Saccharomyces cerevisiae Large ribosomal subunit protein uL4m (YML6) [P51998]

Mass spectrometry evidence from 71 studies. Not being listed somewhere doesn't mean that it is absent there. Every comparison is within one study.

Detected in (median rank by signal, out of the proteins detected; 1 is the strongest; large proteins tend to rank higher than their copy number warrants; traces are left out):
• cultured cells	#1400 of 3500 (55 studies, middle half 990 to 1700)
• colonies	#1400 of 2500 (1 study)
• meiotic cells	#1500 of 2600 (1 study)

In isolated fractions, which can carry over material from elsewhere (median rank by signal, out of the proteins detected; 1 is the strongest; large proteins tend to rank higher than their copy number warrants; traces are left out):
• cultured cells, mitochondria	#200 of 2600 (7 studies, 66 to 510)
• cultured cells, 3,000 g pellet	#410 of 3900 (1 study)
• cultured cells, 1,000 g pellet	#450 of 3900 (1 study)
• cultured cells, nucleus	#450 of 3300 (1 study)
• cultured cells, 12,000 g pellet	#630 of 3600 (1 study)
• cultured cells, ribosomes	#460 of 1900 (1 study)
• cultured cells, 24,000 g pellet	#640 of 3400 (1 study)
• cultured cells, crude membranes	#820 of 3500 (1 study)
• cultured cells, chromatin	#980 of 4000 (1 study)
• cultured cells, insoluble fraction	#900 of 3200 (1 study)
• cultured cells, 6,000 g pellet	#1100 of 4000 (1 study)

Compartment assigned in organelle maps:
• mitochondrion	yeast cells

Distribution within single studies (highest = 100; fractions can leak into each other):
• fractions of cultured cells: crude membranes 100, whole 65, ER membranes, Rtn1 immunoisolation 15, carbonate-washed membranes 13
• fractions of cultured cells: 3,000 g pellet 100, 1,000 g pellet 84, 24,000 g pellet 48, 12,000 g pellet 33, down to 6,000 g pellet 23

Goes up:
• Saccharomyces cerevisiae cells | ethanol vs glucose as carbon source, wild type | 2.1-fold (n=4)

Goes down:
• wild-type Saccharomyces cerevisiae cells grown in SCD medium | tunicamycin (4 h) vs untreated | 1.7-fold (n=4)
• diploid SK1 budding yeast cells | 10 h vs 0 h in sporulation medium | 1.7-fold (n=3)
• whole-cell homogenate of Saccharomyces cerevisiae (strain SSY122) cells grown in SCD medium | 8 mM DTT (2 h) vs untreated | 1.6-fold (n=3)

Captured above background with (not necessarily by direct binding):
• anti-HA pull-downs from Saccharomyces cerevisiae cell lysates | HA-PUB1 WT pull-down vs background control pull-down | 16-fold (n=5)
• anti-HA pull-downs from Saccharomyces cerevisiae cell lysates | HA-PUB1 mutant N pull-down vs background control pull-down | 3.7-fold (n=5)
• TAP pull-downs from Saccharomyces cerevisiae BY4741 cells grown in YPD | Prp43-TAP pull-down vs untagged control pull-down | 18-fold (n=4)
• anti-FLAG pull-downs from Saccharomyces cerevisiae cells | FLAG-tagged Jlp2 pull-down vs HA-tagged Jlp2 control | 7.4-fold (n=4)
• anti-FLAG pull-downs from lysed mitochondria of Saccharomyces cerevisiae | Phb2-FLAG pull-down vs untagged wild-type control, LDS elution | 3.2-fold (n=3)

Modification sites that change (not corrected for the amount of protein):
• S121 phosphorylation (P51998): Saccharomyces cerevisiae wild-type cells grown in synthetic dextrose complete medium | nitrogen starvation vs exponential growth, wild type | 3.1-fold lower (n=6)
• S48 phosphorylation (P51998): Saccharomyces cerevisiae wild-type cells grown in synthetic dextrose complete medium | nitrogen starvation vs exponential growth, wild type | 5.5-fold lower (n=6)